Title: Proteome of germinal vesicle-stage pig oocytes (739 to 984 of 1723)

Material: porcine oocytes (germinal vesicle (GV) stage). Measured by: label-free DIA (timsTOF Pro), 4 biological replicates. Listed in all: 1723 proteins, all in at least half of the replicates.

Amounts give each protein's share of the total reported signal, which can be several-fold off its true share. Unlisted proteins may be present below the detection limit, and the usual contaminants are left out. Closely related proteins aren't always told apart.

gene_or_accession	accession	protein_name	amount (%)	detected_in
CD36	A0A0B8RW07	Platelet glycoprotein 4	0.027	3/4
CDK2	A0A287ARC7	Cyclin dependent kinase 2	0.027	4/4
A0A480XQL7	A0A480XQL7	Eukaryotic initiation factor 4A-II	0.027	3/4
A0A4X1V5P7	A0A4X1V5P7	Fragile X mental retardation syndrome-related protein 2	0.027	3/4
A0A480XH45	A0A480XH45	Phosphorylase b kinase regulatory subunit	0.027	3/4
A0A480Y324	A0A480Y324	Spermatogenesis-associated serine-rich protein 2 isoform X1	0.027	4/4
VARS1	A0A287BPW4	Valine--tRNA ligase	0.027	4/4
AGL	A0A286ZMH7	Glycogen debranching enzyme	0.027	4/4
ATP6V0A1	A0A287ABM6	V-type proton ATPase subunit a	0.027	3/4
ILF3	A0A0B8RSR5	Interleukin enhancer binding factor 3, 90kDa	0.027	4/4
PTDSS2	A0A287A041	Phosphatidylserine synthase	0.027	4/4
A0A480U678	A0A480U678	CXXC motif containing zinc binding protein	0.027	4/4
RAP1B	A0A286ZVJ2	RAP1B, member of RAS oncogene family	0.027	4/4
SAMM50	A0A4X1VYK7	SAMM50 sorting and assembly machinery component	0.027	3/4
NCKAP1	A0A287AAK8	NCK associated protein 1	0.027	3/4
A0A480WX09	A0A480WX09	Hydroxyacyl-coenzyme A dehydrogenase, mitochondrial	0.027	4/4
A0A480KKD6	A0A480KKD6	Aspartyl aminopeptidase	0.027	3/4
A0A480SKM4	A0A480SKM4	Histone acetyltransferase type B catalytic subunit	0.027	3/4
UPP1	A0A287A0H1	Uridine phosphorylase	0.027	4/4
RER1	A0A286ZVB9	Protein RER1	0.027	4/4
SERPINE2	A0A287AYW8	Serpin family E member 2	0.027	4/4
A0A480JRW2	A0A480JRW2	Copine-1 isoform a	0.027	3/4
A0A4X1UX16	A0A4X1UX16	CYCLIN domain-containing protein	0.027	4/4
SERPIND1	A0A481BLI9	Heparin cofactor 2	0.027	3/4
A0A480EE94	A0A480EE94	Eukaryotic translation initiation factor 5B	0.026	4/4
A0A8D0Z6U2	A0A8D0Z6U2	40S ribosomal protein S20	0.026	3/4
A0A480HRR5	A0A480HRR5	Elongation factor Tu	0.026	4/4
GBE1	A0A480PP98	1,4-alpha-glucan branching enzyme	0.026	4/4
A0A8D0M784	A0A8D0M784	NACHT, LRR and PYD domains-containing protein 9	0.026	3/4
GCN1	A0A287B2G4	GCN1 activator of EIF2AK4	0.026	4/4
RPS3	A0A4X1UI33	40S ribosomal protein S3	0.026	4/4
PSMC6	A0A286ZXG4	Proteasome 26S subunit, ATPase 6	0.026	4/4
A0A4X1VYM5	A0A4X1VYM5	60S ribosomal protein L11	0.026	3/4
LACTB	A0A4X1TYP9	Lactamase beta	0.026	4/4
STRIP1	A0A4X1TD37	Striatin interacting protein 1	0.026	3/4
LYPLA1	A0A8D0WUL1	palmitoyl-protein hydrolase	0.026	4/4
A0A480Q679	A0A480Q679	phosphopyruvate hydratase	0.026	4/4
KHSRP	A0A286ZY30	KH-type splicing regulatory protein	0.026	4/4
LOC110255312	A0A287AEL2	IF rod domain-containing protein	0.026	4/4
A0A480V6I4	A0A480V6I4	Proteasome activator complex subunit 2	0.026	4/4
RTCB	A0A480Y0Z7	RNA-splicing ligase RtcB homolog	0.026	3/4
NLN	A0A287ATS6	Neurolysin, mitochondrial	0.026	4/4
A0A4X1WBM9	A0A4X1WBM9	SH3 domain containing GRB2 like 2, endophilin A1	0.026	3/4
SIN3A	A0A287BR88	SIN3 transcription regulator family member A	0.026	4/4
ATL3	A0A0B8RTX1	Atlastin GTPase 3	0.026	3/4
METAP2	A0A287AD42	Methionine aminopeptidase 2	0.026	3/4
EIF1	A0A4X1U8Q2	Eukaryotic translation initiation factor 1	0.025	3/4
TSC2	A0A287ADS4	TSC complex subunit 2	0.025	4/4
HIP1R	A0A4X1UGG6	Huntingtin interacting protein 1 related	0.025	4/4
DCTN2	A0A4X1W659	Dynactin subunit 2	0.025	4/4
A0A480IQI2	A0A480IQI2	Integrin alpha-6	0.025	4/4
SPTAN1	A0A0B8RZ36	Spectrin, alpha, non-erythrocytic 1	0.025	3/4
CORO1C	A0A4X1SR04	Coronin	0.025	4/4
DNAJC9	A0A4X1T3C2	DnaJ heat shock protein family (Hsp40) member C9	0.025	4/4
A0A480R9R0	A0A480R9R0	Inter-alpha-trypsin inhibitor heavy chain H2	0.025	3/4
ATP1A1	A0A287A4M8	Sodium/potassium-transporting ATPase subunit alpha-1	0.025	4/4
LTV1	A0A287BEJ0	Protein LTV1 homolog	0.025	4/4
A0A480HRU8	A0A480HRU8	Wolframin	0.025	4/4
A0A480U3N6	A0A480U3N6	Protein SEC13 homolog	0.025	3/4
GGT1	A0A4X1V1S5	Glutathione hydrolase	0.025	3/4
GFUS	A0A286ZUK6	GDP-L-fucose synthase	0.025	3/4
CDIPT	A0A4X1TZ53	CDP-diacylglycerol--inositol 3-phosphatidyltransferase	0.025	4/4
A0A480PPC3	A0A480PPC3	threonine--tRNA ligase	0.025	4/4
EPS15	A0A287AX51	Epidermal growth factor receptor pathway substrate 15	0.024	4/4
LOC100524308	A0A4X1UYT9	Cytochrome b-c1 complex subunit 8	0.024	3/4
A0A480IJG7	A0A480IJG7	Filamin-C isoform X4	0.024	3/4
RAB14	A0A4X1UKV3	Ras-related protein Rab-14	0.024	3/4
CHCHD3	A0A286ZRH7	Coiled-coil-helix-coiled-coil-helix domain containing 3	0.024	3/4
LANCL2	A0A287A248	LanC like 2	0.024	3/4
FLNA	A0A0B8RSX6	Filamin A, alpha	0.024	4/4
ALDH6A1	A0A4X1TG89	Aldehyde dehydrogenase 6 family member A1	0.024	4/4
SRPRA	A0A287BMR4	SRP receptor subunit alpha	0.024	3/4
YWHAH	A0A4X1V4V6	Tyrosine 3-monooxygenase/tryptophan 5-monooxygenase activation protein eta	0.024	4/4
A0A8D0QND4	A0A8D0QND4	Steryl-sulfatase	0.024	4/4
ZWILCH	A0A287BRV4	Protein zwilch	0.024	4/4
DLGAP5	A0A4X1W7R2	DLG associated protein 5	0.024	3/4
SBF1	A0A287AUI1	SET binding factor 1	0.024	2/4
C8H4orf33	A0A4X1VF36	Chromosome 8 C4orf33 homolog	0.024	3/4
LOC100738935	A0A8D0YR31	Uncharacterized LOC100738935	0.024	4/4
TCP11	A0A8D1MYI9	T-complex 11	0.024	4/4
GCDH	A0A286ZXI1	Glutaryl-CoA dehydrogenase, mitochondrial	0.024	4/4
A0A173G6H5	A0A173G6H5	Septin	0.024	3/4
NME1	A0A287AS29	Nucleoside diphosphate kinase	0.024	3/4
MAN2C1	A0A287AZU8	alpha-mannosidase	0.024	3/4
A0A4X1W8G3	A0A4X1W8G3	Succinate dehydrogenase [ubiquinone] iron-sulfur subunit, mitochondrial	0.024	2/4
A0A4X1UED9	A0A4X1UED9	HSP7C protein	0.024	3/4
DYNC1LI1	A0A287AIW3	Dynein light intermediate chain	0.024	4/4
A0A8D1TLZ4	A0A8D1TLZ4	NACHT domain-containing protein	0.024	3/4
LOC100513542	A0A4X1VWE8	Serine/threonine-protein phosphatase	0.024	3/4
TALDO1	A0A287BQ72	Transaldolase	0.024	3/4
CRYZ	A0A8D0TVT9	Quinone oxidoreductase	0.024	3/4
UBR4	A0A4X1W0I9	Ubiquitin protein ligase E3 component n-recognin 4	0.024	3/4
A0A4X1SWR3	A0A4X1SWR3	IQ motif containing GTPase activating protein 2	0.024	4/4
A0A4X1U2P4	A0A4X1U2P4	Importin subunit alpha	0.024	3/4
GRPEL1	A0A287AD92	GrpE protein homolog	0.023	4/4
A0A480KJU3	A0A480KJU3	Band 4.1-like protein 2 isoform X1	0.023	3/4
SNAP91	A0A286ZI77	Synaptosome associated protein 91	0.023	4/4
HSD17B10	A0A8D0QWP1	Hydroxysteroid 17-beta dehydrogenase 10	0.023	4/4
A0A4X1SSQ4	A0A4X1SSQ4	Fibrinogen alpha chain	0.023	4/4
GGPS1	A0A287ARC4	Geranylgeranyl diphosphate synthase 1	0.023	3/4
A0A173G6G5	A0A173G6G5	Septin	0.023	3/4
CSNK2A2	A0A287B496	Casein kinase 2 alpha 2	0.023	3/4
PTPN23	A0A0B8S024	Protein tyrosine phosphatase, non-receptor type 23	0.023	3/4
UROC1	A0A287AAZ5	urocanate hydratase	0.023	3/4
A0A480JQE4	A0A480JQE4	Delta(24)-sterol reductase	0.023	4/4
RAB6A	A0A4X1UP16	RAB6A, member RAS oncogene family	0.023	4/4
A0A480SCI5	A0A480SCI5	SEC23-interacting protein	0.023	4/4
NPEPL1	A0A4X1UUG3	CYTOSOL_AP domain-containing protein	0.023	4/4
A0A4X1TY20	A0A4X1TY20	Lysosome-associated membrane glycoprotein 1	0.023	3/4
PTRH2	A0A4X1SSE3	aminoacyl-tRNA hydrolase	0.023	4/4
RPS26	A0A4X1W9E1	40S ribosomal protein S26	0.023	3/4
MATR3	A0A0B8RVQ4	Matrin 3	0.023	4/4
A0A480SKP2	A0A480SKP2	Cytosolic non-specific dipeptidase isoform X1	0.023	4/4
PSPH	A0A4X1T1U6	phosphoserine phosphatase	0.023	3/4
A0A480K3P8	A0A480K3P8	Cysteine desulfurase, mitochondrial	0.023	3/4
RAB7A	A0A287BQX8	RAB7A, member RAS onco family	0.023	4/4
FDFT1	A0A286ZNE7	Squalene synthase	0.023	3/4
HMGB1	A0A287BEI7	High mobility group protein B1	0.023	4/4
SUCLG2	A0A286ZWJ9	Succinate--CoA ligase	0.023	4/4
SRM	A0A480SJI2	Spermidine synthase	0.023	3/4
NCAPG	A0A287AJJ2	Non-SMC condensin I complex subunit G	0.023	3/4
DDX19A	A0A286ZLR1	ATP-dependent RNA helicase DDX19B	0.023	3/4
GFPT1	A0A286ZUW0	glutamine--fructose-6-phosphate transaminase (isomerizing)	0.023	4/4
PAFAH1B2	A0A287ALL0	Platelet activating factor acetylhydrolase 1b catalytic subunit 2	0.023	2/4
PLIN2	A0A4X1WBQ4	Perilipin	0.023	4/4
A0A4X1UUZ1	A0A4X1UUZ1	Motile sperm domain-containing protein 2	0.022	3/4
A0A480JIF5	A0A480JIF5	Acylamino-acid-releasing enzyme	0.022	3/4
A0A480F3H6	A0A480F3H6	Nuclear autoantigenic sperm protein	0.022	3/4
SELENOO	A0A4X1UNU0	Selenoprotein O	0.022	3/4
SLC25A10	A0A287ASR0	Solute carrier family 25 member 10	0.022	3/4
UQCRC1	A0A287A558	Ubiquinol-cytochrome c reductase core protein 1	0.022	3/4
A0A8D0MNE3	A0A8D0MNE3	Tudor domain containing 6	0.022	3/4
SPTBN1	A0A287BDN2	Spectrin beta chain	0.022	4/4
AP1B1	A0A287B5G9	AP complex subunit beta	0.022	4/4
DNM1L	A0A287BMW9	Dynamin-1-like protein	0.022	4/4
PSAP	A0A286ZVG0	Saposin-B-Val	0.022	3/4
CROT	A0A286ZT09	Carnitine O-octanoyltransferase	0.022	4/4
MESD	A0A287AQS4	LRP chaperone MESD	0.022	4/4
USP14	A0A4X1VNJ8	Ubiquitin carboxyl-terminal hydrolase	0.022	3/4
EIF4ENIF1	A0A286ZWZ3	Eukaryotic translation initiation factor 4E nuclear import factor 1	0.022	4/4
CNOT1	A0A0B8RTU0	CCR4-NOT transcription complex, subunit 1	0.022	4/4
PSMD3	A0A0B8RSC7	Proteasome (Prosome, macropain) 26S subunit, non-ATPase, 3	0.022	3/4
A0A480MDM0	A0A480MDM0	Dihydrolipoamide acetyltransferase component of pyruvate dehydrogenase complex	0.022	3/4
NCKAP1L	A0A287BK88	NCK associated protein 1 like	0.022	3/4
MYL6B	A0A4X1W939	Myosin light chain 6B	0.022	4/4
A0A480X4F2	A0A480X4F2	Vacuolar protein sorting-associated protein 35	0.022	4/4
CISD2	A0A4X1UI47	CDGSH iron sulfur domain 2	0.022	3/4
HMOX2	A0A287B1I6	heme oxygenase (biliverdin-producing)	0.022	3/4
EPRS1	A0A286ZQW0	Glutamyl-prolyl-tRNA synthetase 1	0.022	3/4
A0A075B7I6	A0A075B7I6	Ig-like domain-containing protein	0.022	4/4
RPS2	A0A287ASU4	40S ribosomal protein S2	0.022	3/4
MTCH2	A0A286ZU97	Mitochondrial carrier homolog 2	0.022	3/4
PDP1	A0A287A5F9	Pyruvate dehydrogenase phosphatase catalytic subunit 1	0.022	3/4
A0A480WFZ9	A0A480WFZ9	RNA helicase	0.022	4/4
GLMN	A0A5G2QKN2	Glomulin, FKBP associated protein	0.022	4/4
A0A480PCQ6	A0A480PCQ6	Long-chain specific acyl-CoA dehydrogenase, mitochondrial	0.022	3/4
PMM2	A0A4X1VSI3	Phosphomannomutase	0.022	3/4
CAPZA1	A0A4X1T8I3	F-actin-capping protein subunit alpha	0.022	4/4
LXN	A0A4X1SH17	Latexin	0.022	3/4
CRAT	A0A286ZRC3	Carnitine O-acetyltransferase	0.022	3/4
UBE2O	A0A287B778	Ubiquitin conjugating enzyme E2 O	0.022	4/4
DDX4	A0A4X1SK32	RNA helicase	0.022	3/4
PITPNB	A0A4X1SG10	Phosphatidylinositol transfer protein beta	0.022	3/4
A0A480HIR1	A0A480HIR1	Importin-5	0.022	4/4
A0A4X1TDF5	A0A4X1TDF5	Pyruvate carboxylase	0.021	4/4
WDR1	A0A4X1SGI0	WD repeat domain 1	0.021	4/4
DDX21	A0A1D8MMA5	RNA helicase	0.021	3/4
SLK	A0A287APG0	non-specific serine/threonine protein kinase	0.021	3/4
CAND1	A0A0B8RT59	Cullin-associated and neddylation-dissociated 1	0.021	4/4
SAR1A	A0A8D2A089	GTP-binding protein SAR1a	0.021	3/4
FMNL3	A0A0B8S083	Formin-like 3	0.021	3/4
USP8	A0A287AR59	Ubiquitin specific peptidase 8	0.021	3/4
GALK2	A0A286ZPC6	Galactokinase 2	0.021	3/4
ABCB1	A0A287ATY5	ATP-binding cassette, sub-family B (MDR/TAP), member 1	0.021	4/4
PIWIL1	A0A4X1UNY0	Piwi like RNA-mediated gene silencing 1	0.021	3/4
SLC1A5	A0A4X1W1I4	Amino acid transporter	0.021	4/4
A0A8D0VLE0	A0A8D0VLE0	Reticulon	0.021	3/4
SDHA	A0A0B8RT86	Succinate dehydrogenase [ubiquinone] flavoprotein subunit, mitochondrial	0.021	4/4
GPS1	A0A0B8RSV6	G protein pathway suppressor 1	0.021	3/4
A0A480JSR1	A0A480JSR1	General vesicular transport factor p115	0.021	4/4
MTPAP	A0A287BDD9	Mitochondrial poly(A) polymerase	0.021	3/4
RRBP1	A0A0B8RVJ1	Ribosome binding protein 1	0.021	4/4
RCC2	A0A287ANK4	Regulator of chromosome condensation 2	0.021	4/4
A0A480PH82	A0A480PH82	HIV Tat-specific factor 1	0.021	3/4
RPS6	A0A8D0IYN8	40S ribosomal protein S6	0.021	3/4
RAB5C	A0A287BN36	RAB5C, member RAS onco family	0.021	4/4
SCFD1	A0A286ZQS7	Sec1 family domain containing 1	0.021	4/4
RPL31	P62901	Large ribosomal subunit protein eL31	0.021	3/4
A0A4X1W7I8	A0A4X1W7I8	Apolipoprotein F	0.021	3/4
FH	A0A286ZIY0	Fumarate hydratase, mitochondrial	0.021	4/4
ARFGEF2	A0A0B8RT85	ADP-ribosylation factor guanine nucleotide-exchange factor 2 (Brefeldin A-inhibited)	0.021	3/4
A0A4X1V1U2	A0A4X1V1U2	UPF0515 protein C19orf66 homolog	0.021	4/4
ARG2	A0A4X1U8K8	Arginase	0.021	4/4
A0A480RHY5	A0A480RHY5	Formin-like protein 2 isoform X5	0.021	4/4
NDUFA12	A0A286ZTC8	NADH dehydrogenase [ubiquinone] 1 alpha subcomplex subunit 12	0.02	3/4
RPS3A	A0A287B4K6	40S ribosomal protein S3a	0.02	3/4
CTPS1	A0A287B3Y5	CTP synthase	0.02	3/4
A0A8D1YDR1	A0A8D1YDR1	Ig-like domain-containing protein	0.02	4/4
A0A4X1UNJ1	A0A4X1UNJ1	Importin N-terminal domain-containing protein	0.02	4/4
ARL2	A0A287B226	ADP-ribosylation factor-like protein 2	0.02	3/4
A0A8D1LQ37	A0A8D1LQ37	Acetyltransferase component of pyruvate dehydrogenase complex	0.02	4/4
G3BP2	A0A287AG37	G3BP stress granule assembly factor 2	0.02	3/4
DHFR	A0A287ABU6	Dihydrofolate reductase	0.02	4/4
A0A480THB8	A0A480THB8	Glutathione S-transferase	0.02	4/4
RUVBL1	A0A4X1U0Q7	RuvB-like helicase	0.02	4/4
RNF31	A0A287BGB4	RBR-type E3 ubiquitin transferase	0.02	4/4
YWHAB	A0A0B8RVD2	Tyrosine 3-monooxygenase/tryptophan 5-monooxygenase activation protein, beta	0.02	4/4
CCDC22	A0A286ZPM3	Coiled-coil domain-containing protein 22	0.02	4/4
SLC2A8	A0A480HHY7	Solute carrier family 2 member 8	0.02	3/4
RHOT1	A0A286ZRP2	Mitochondrial Rho GTPase	0.02	4/4
SRSF10	A0A287B770	Serine and arginine rich splicing factor 10	0.02	4/4
MTMR9	A0A286ZQP7	Myotubularin related protein 9	0.02	4/4
A0A4X1T2P2	A0A4X1T2P2	Beta-1,4-galactosyltransferase	0.02	3/4
EIF3B	A0A480N4T2	Eukaryotic translation initiation factor 3 subunit B	0.02	4/4
SNX4	A0A287A9C0	Sorting nexin 4	0.02	3/4
PPP6R3	A0A286ZHZ2	Protein phosphatase 6 regulatory subunit 3	0.02	4/4
A0A480LR40	A0A480LR40	Tricarboxylate transport protein, mitochondrial isoform a	0.02	3/4
A0A4X1SYI2	A0A4X1SYI2	serine--tRNA ligase	0.02	4/4
EEF1B	P29412	Elongation factor 1-beta	0.02	4/4
PSMA7	A0A287AT18	Proteasome subunit alpha type	0.02	3/4
VCL	A0A2C9F393	Vinculin	0.019	4/4
TMED7	A0A8W4FNR6	Transmembrane p24 trafficking protein 7	0.019	3/4
DDX17	A0A287BEA5	RNA helicase	0.019	3/4
EIF3C	A0A0B8RZL4	Eukaryotic translation initiation factor 3 subunit C	0.019	3/4
PPP2R5D	A0A287BGB1	Serine/threonine-protein phosphatase 2A 56 kDa regulatory subunit	0.019	4/4
PZP	A0A287A1B4	Pregnancy zone protein-like	0.019	3/4
A0A8D0KAB4	A0A8D0KAB4	Serine/threonine kinase 31	0.019	4/4
VPS45	A0A287APK1	Vacuolar protein sorting 45 homolog	0.019	3/4
SAMD8	A0A4X1SN99	Voltage-dependent anion-selective channel protein 2	0.019	4/4
ATP6V1H	A0A4X1T5R6	V-type proton ATPase subunit H	0.019	4/4
CLIC4	A0A0B8RZN4	Chloride intracellular channel protein	0.019	4/4
A0A480TK33	A0A480TK33	Tubulin beta chain	0.019	4/4
ATP6V1E1	A0A287AIQ8	ATPase H+ transporting V1 subunit E1	0.019	4/4
MFN2	A0A287BLE2	Mitofusin 2	0.019	3/4
CSDE1	A0A287B2T9	Cold shock domain containing E1	0.019	3/4
ECH1	A0A287AE42	Enoyl-CoA hydratase 1	0.019	3/4
SLC35B2	A0A4X1V5X1	Solute carrier family 35 member B2	0.019	3/4
NAPG	A0A480V3Z2	Gamma-soluble NSF attachment protein	0.019	3/4
PSMB3	A0A286ZN52	Proteasome subunit beta	0.019	4/4
COPS4	A0A287AXL6	COP9 signalosome complex subunit 4	0.019	4/4
OSBPL10	A0A287BIQ4	Oxysterol-binding protein	0.019	3/4
OAT	A0A287BBB4	ornithine aminotransferase	0.019	3/4
DRG1	A0A4X1V8V8	Developmentally regulated GTP binding protein 1	0.019	3/4
TXNDC12	A0A481A893	Thioredoxin domain-containing protein 12	0.019	3/4
DCTN1	A0A286ZRC7	Dynactin subunit 1	0.019	3/4
RPL6	Q2YGT9	Large ribosomal subunit protein eL6	0.018	4/4